ITGAV, Integrin subunit alpha V in Felis catus

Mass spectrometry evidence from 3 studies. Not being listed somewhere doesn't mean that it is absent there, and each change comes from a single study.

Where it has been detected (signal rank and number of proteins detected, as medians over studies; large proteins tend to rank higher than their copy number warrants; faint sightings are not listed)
  renal cortex | #770 of 2600 (1 study)
  blood serum | #630 of 1600 (1 study)
  renal medulla | #900 of 2400 (1 study)
  oocytes | #1300 of 3200 (1 study)